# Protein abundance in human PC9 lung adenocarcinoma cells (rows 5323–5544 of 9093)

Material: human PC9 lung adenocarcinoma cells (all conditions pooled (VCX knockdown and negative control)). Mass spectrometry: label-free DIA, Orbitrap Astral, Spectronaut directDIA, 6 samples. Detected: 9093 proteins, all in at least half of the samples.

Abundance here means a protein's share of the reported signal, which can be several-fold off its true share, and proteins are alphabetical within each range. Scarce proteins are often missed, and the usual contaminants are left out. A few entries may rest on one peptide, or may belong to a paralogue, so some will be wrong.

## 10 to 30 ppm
Gene or accession,Description
10092639,cysteine-rich motor neuron 1 protein precursor
109452597,CDK2-associated and cullin domain-containing protein 1
110349750,"malonyl-CoA decarboxylase, mitochondrial"
115298684,polypeptide N-acetylgalactosaminyltransferase 6
117553586,dedicator of cytokinesis protein 5
118600981,probable JmjC domain-containing histone demethylation protein 2C isoform a
119226222,C2 domain-containing protein 2 isoform 1 precursor
119395736,insulin receptor isoform Long preproprotein
12232413,poly
122937295,BEN domain-containing protein 3
12597655,centromere protein H
126116594,DNA replication complex GINS protein PSF1
13129054,zinc finger FYVE domain-containing protein 21 isoform 2
13375616,fatty acid desaturase 3
13375827,pleckstrin homology domain-containing family F member 2
13376824,NKG2D ligand 2 precursor
13378137,tumor necrosis factor receptor type 1-associated DEATH domain protein
134053959,"transcription elongation factor, mitochondrial"
134133240,pterin-4-alpha-carbinolamine dehydratase 2
13569960,interferon-stimulated 20 kDa exonuclease-like 2
13994353,BTB/POZ domain-containing adapter for CUL3-mediated RhoA degradation protein 3
140972063,neurabin-2
14149716,protein phosphatase 1 regulatory subunit 12C isoform a
148277037,AP2-associated protein kinase 1
148529023,BRISC complex subunit Abro1
148612879,polyhomeotic-like protein 3
148746216,protein LMBR1L
148747556,PIN2/TERF1-interacting telomerase inhibitor 1
148886661,exportin-4
15277342,estradiol 17-beta-dehydrogenase 8
153251315,alpha- and gamma-adaptin-binding protein p34 isoform 1
153792042,transmembrane protein 181
153792133,NF-kappa-B essential modulator isoform a
156104864,peroxisomal acyl-coenzyme A oxidase 3 isoform a
156151371,Krueppel-like factor 3
156151394,heterogeneous nuclear ribonucleoprotein R isoform 1
156564357,ribosyldihydronicotinamide dehydrogenase [quinone]
157168349,F-box/LRR-repeat protein 19 isoform 1
157743265,caspase recruitment domain-containing protein 11
15812186,F-box only protein 3 isoform 1
158534055,round spermatid basic protein 1-like protein
16445430,tRNA (guanine-N(7)-)-methyltransferase subunit WDR4 isoform 1
167466219,probable C-mannosyltransferase DPY19L4
169658378,trinucleotide repeat-containing gene 18 protein
171184400,"ATP-binding cassette sub-family B member 10, mitochondrial"
17530785,breast cancer metastasis-suppressor 1 isoform 1
18375528,regulator of nonsense transcripts 3B isoform 1
186972148,mitochondrial enolase superfamily member 1 isoform rTSalpha
188497714,transmembrane and coiled-coil domains protein 3
190014603,TBC1 domain family member 13
193788634,cysteine and histidine-rich protein 1 isoform 1 precursor
194018488,peroxisome biogenesis factor 6
198041777,importin-11 isoform 1
19923268,52 kDa repressor of the inhibitor of the protein kinase
19923559,protein EMSY
19923717,E3 ubiquitin-protein ligase DTX3L
20127580,BTB/POZ domain-containing protein 2
20336300,putative pre-mRNA-splicing factor ATP-dependent RNA helicase DHX32
206597477,palmitoyltransferase ZDHHC3 isoform 1
208973262,low-density lipoprotein receptor-related protein 12 isoform b precursor
20986519,mitogen-activated protein kinase 8 isoform beta1
209969686,GRAM domain-containing protein 1A isoform 2
209969819,protein PRR14L
210031219,zinc finger protein 845
21281671,anaphase-promoting complex subunit CDC26
21359816,ribonuclease H1 precursor
21361272,protein ENL
21536428,tail-anchored protein insertion receptor WRB isoform 1
21717816,solute carrier family 15 member 4
217416381,coordinator of PRMT5 and differentiation stimulator
22035565,PAX3- and PAX7-binding protein 1 isoform 1
221316588,valacyclovir hydrolase precursor
222136585,protein timeless homolog
222352170,sialidase-2
22325372,ribonuclease P protein subunit p25-like protein
223890153,kinetochore-associated protein DSN1 homolog isoform 3
22538387,A-kinase anchor protein 9 isoform 2
22550104,ubiquitin carboxyl-terminal hydrolase 32
226371723,FCH domain only protein 2 isoform a
22748641,charged multivesicular body protein 7
22749021,"UDP-GalNAc:beta-1,3-N-acetylgalactosaminyltransferase 2 isoform 1 precursor"
238624122,trafficking protein particle complex subunit 9 isoform a
239757335,uncharacterized protein C19orf68
24119166,putative hydrolase RBBP9
24308265,methyltransferase-like protein 14
24308289,leukocyte receptor cluster member 1
253970412,G2 and S phase-expressed protein 1
254028232,serine/threonine-protein kinase MARK2 isoform c
256017174,leucine-rich repeat and calponin homology domain-containing protein 1 isoform 1
256219543,glucose-6-phosphate translocase isoform 2
256818780,PAP-associated domain-containing protein 5 isoform a
259906438,tumor necrosis factor receptor superfamily member 10A
260064048,alpha-2-antiplasmin isoform a precursor
261878478,probable ATP-dependent RNA helicase DHX40 isoform 1
27436887,pre-B-cell leukemia transcription factor 2
284507298,"ornithine aminotransferase, mitochondrial isoform 2"
28631173,molybdopterin synthase catalytic subunit small subunit MOCS2A
291621671,protrudin isoform d
295821170,probable phospholipid-transporting ATPase IK isoform 2
295821205,cell division control protein 45 homolog isoform 1
296179431,BCL-6 corepressor-like protein 1
298358598,microprocessor complex subunit DGCR8 isoform 2
300863105,sterile alpha motif domain-containing protein 9
301069362,inactive rhomboid protein 2 isoform 1
301129161,exonuclease 3'-5' domain-containing protein 2 isoform 1
304434704,uncharacterized protein ZMYM6NB precursor
310923122,leptin receptor gene-related protein isoform 2
312176366,DDB1- and CUL4-associated factor 6 isoform c
312596912,target of rapamycin complex subunit LST8 isoform a
31317290,E3 ubiquitin-protein ligase SMURF1 isoform 2
31317297,DNA-binding protein inhibitor ID-1 isoform b
31377705,centrosomal protein of 97 kDa
31542661,macoilin
31581534,"tRNA dimethylallyltransferase, mitochondrial precursor"
31881798,muskelin isoform 2
328887949,metalloreductase STEAP4 isoform 1
32996737,protein lin-9 homolog isoform 1
332164768,AT-rich interactive domain-containing protein 4B isoform 1
332634740,tax1-binding protein 1 isoform 2
33300666,protein FAM73B
333609242,"single-pass membrane protein with aspartate-rich tail 1, mitochondrial precursor"
339276101,RNA polymerase II transcription factor SIII subunit A3-like-2
34147676,"mTERF domain-containing protein 1, mitochondrial precursor"
34577055,F-box only protein 30
34577107,RNA-binding protein 38 isoform a
354681985,geminin
356582335,serine/threonine-protein kinase PLK2 isoform 2
356874798,TNFAIP3-interacting protein 1 isoform 4
363543348,"CMP-N-acetylneuraminate-beta-galactosamide-alpha-2,3-sialyltransferase 4 isoform 2"
372266129,protein flightless-1 homolog isoform 3
373428660,chromodomain-helicase-DNA-binding protein 1-like isoform 1
374248661,uncharacterized protein C19orf47 isoform 1 precursor
37577166,"lipoyl synthase, mitochondrial isoform 1 precursor"
37693993,nucleoside diphosphate kinase 3 precursor
38016935,centromere protein U
38016937,serine/threonine-protein kinase LMTK2 precursor
380254457,caspase-1 isoform alpha precursor
384551658,tsukushin precursor
38524614,zinc finger protein 773
385648268,sodium bicarbonate cotransporter 3 isoform b
38683851,round spermatid basic protein 1
387942388,TELO2-interacting protein 2
388890220,ADP-ribosylation factor-related protein 1 isoform a
401871059,tissue factor pathway inhibitor 2 isoform 2 precursor
40254866,charged multivesicular body protein 2b isoform 1
40538736,ran-binding protein 10
410173619,protein capicua homolog
41152107,ubiquitin-like protein 7
41581463,formin-binding protein 1-like isoform 2
422398861,fatty acyl-CoA reductase 2 isoform 1
42476013,NHL repeat-containing protein 2
42542403,methyltransferase-like protein 13 isoform 1
44680154,myotubularin-related protein 2 isoform 1
44917604,SLIT-ROBO Rho GTPase-activating protein 1
44955929,calmodulin-regulated spectrin-associated protein 2
4502443,bullous pemphigoid antigen 1 isoform 1e precursor
4503179,oral-facial-digital syndrome 1 protein
4503599,DNA excision repair protein ERCC-1 isoform 2
4503977,starch-binding domain-containing protein 1
4504063,Golgin subfamily A member 1
4505229,protein FADD
4505471,endonuclease III-like protein 1
4505701,pyridoxal kinase
4506537,receptor-interacting serine/threonine-protein kinase 2
45387949,RING finger and SPRY domain-containing protein 1 precursor
4557233,"short-chain specific acyl-CoA dehydrogenase, mitochondrial precursor"
456367259,serine/threonine-protein kinase PAK 6 isoform 1
457867147,Cockayne syndrome B-piggyBac fusion protein
46359855,general transcription factor IIH subunit 5
47157325,protein kinase C delta type
4757798,autophagy protein 5
4758216,segment polarity protein dishevelled homolog DVL-2
47777319,protein SMG8
48717372,mediator of RNA polymerase II transcription subunit 11
49457851,probable palmitoyltransferase ZDHHC20
50312664,ubiquitin carboxyl-terminal hydrolase 16 isoform b
50658061,TBC1 domain family member 1 isoform 1
50726981,tRNA wybutosine-synthesizing protein 1 homolog
511094008,anaphase-promoting complex subunit 15 isoform a
51173720,peregrin isoform 1
51948366,ribonucleoprotein PTB-binding 2
54124343,WASH complex subunit FAM21A
5803109,protein OS-9 isoform 1 precursor
58535451,CDK5 regulatory subunit-associated protein 2 isoform a
58761530,polycomb group RING finger protein 6 isoform a
5902054,E3 ubiquitin-protein ligase RNF5
59859878,baculoviral IAP repeat-containing protein 5 isoform 1
6005900,transcription factor Dp-1
61966781,putative peptidyl-tRNA hydrolase PTRHD1
62526029,neurochondrin isoform 1
65301139,probable phospholipid-transporting ATPase IIA
65301161,DNA-directed RNA polymerase III subunit RPC8 isoform a
6552296,ADP-ribosylation factor-like protein 4C
66346685,plasminogen activator inhibitor 1 RNA-binding protein isoform 4
68131557,serine/threonine-protein phosphatase 6 regulatory ankyrin repeat subunit A isoform a
6912278,COMM domain-containing protein 3
6912590,pleckstrin homology-like domain family A member 3
71051602,alpha/beta hydrolase domain-containing protein 17B isoform 2 precursor
7110719,dickkopf-related protein 1 precursor
71143104,BTB/POZ domain-containing protein KCTD21
71725360,zinc finger protein 609
73747799,vacuolar protein sorting-associated protein 52 homolog
7657427,origin recognition complex subunit 6
7657496,rab5 GDP/GTP exchange factor
7657595,transmembrane protein 50A
7662078,tetratricopeptide repeat protein 37
7662284,protein-methionine sulfoxide oxidase MICAL2
7662354,vacuolar fusion protein MON1 homolog B
7705927,"ATPase inhibitor, mitochondrial isoform 1 precursor"
7706575,transmembrane 7 superfamily member 3 precursor
7706735,transcription initiation factor IIA subunit 1 isoform 1
82659091,double-stranded RNA-binding protein Staufen homolog 1 isoform c
83313661,rho GDP-dissociation inhibitor 3
83641896,nucleotide exchange factor SIL1 precursor
83816964,Holliday junction recognition protein
8923541,UPF0587 protein C1orf123
8923712,actin-related protein 10
89941475,fukutin-related protein
92091600,"arf-GAP with Rho-GAP domain, ANK repeat and PH domain-containing protein 1 isoform c"
93102405,protein FAM188B
94966754,elongation factor Tu GTP-binding domain-containing protein 1 isoform 1
9845238,"UDP-GlcNAc:betaGal beta-1,3-N-acetylglucosaminyltransferase 2"